**Immune mapped protein 2 N-terminal domain-containing protein (TGGT1_253820), Toxoplasma gondii**

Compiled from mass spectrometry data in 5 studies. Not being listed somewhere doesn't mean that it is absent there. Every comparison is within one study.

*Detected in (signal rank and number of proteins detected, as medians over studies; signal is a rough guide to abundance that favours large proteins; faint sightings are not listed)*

* cultured cells: #320 of 2600 (1 study)
* tachyzoites: #440 of 4400 (3 studies, 400 to 580)

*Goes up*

* cultured human cells | Toxoplasma gondii infection vs uninfected | quantified only in infected (n=6)

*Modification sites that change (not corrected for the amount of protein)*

* S45 phosphorylation (TGGT1_253820): extracellular RH ΔKu80 Toxoplasma gondii tachyzoites harvested from human foreskin fibroblast cultures | RON13 knock-down complemented with wild-type RON13 vs complemented with catalytically dead RON13 | 7.2x higher (n=4)
* S45 phosphorylation (TGGT1_253820): extracellular RH ΔKu80 Toxoplasma gondii tachyzoites harvested from human foreskin fibroblast cultures | wild-type RON13 complementation vs RON13 knock-down | 8.2x higher (n=4)